== PA3766, Probable aromatic amino acid transporter in Pseudomonas aeruginosa ==

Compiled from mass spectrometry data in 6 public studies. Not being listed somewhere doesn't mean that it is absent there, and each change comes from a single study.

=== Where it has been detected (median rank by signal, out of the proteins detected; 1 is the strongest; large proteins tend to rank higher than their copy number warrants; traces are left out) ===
• cultured cells (Pseudomonas aeruginosa with Pseudomonas phage phiKZ)  rank 1800 of 3000 (2 studies, 1400 to 2300)
• cultured cells  rank 1900 of 3100 (4 studies, 1300 to 2600)
• cultured cells (Pseudomonas aeruginosa with Pseudomonas phage WCHPA-P1)  rank 2100 of 3400 (1 study)
• intracellular in epithelial cells (Pseudomonas aeruginosa with Homo sapiens)  rank 2900 of 4200 (1 study)

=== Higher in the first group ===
• Pseudomonas aeruginosa clinical isolate LESB58 grown in cation-adjusted Mueller-Hinton broth | carbenicillin (4 h) vs untreated 4 h control | 4.2× (n=4)

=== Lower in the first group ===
• Pseudomonas aeruginosa clinical isolate LESB58 grown in cation-adjusted Mueller-Hinton broth | hydrogen peroxide (2 h) vs untreated 2 h control | 1.8× (n=4)
• Pseudomonas aeruginosa PAO1 cells | 10 µM D3 vs DMSO | 3.3× (n=4)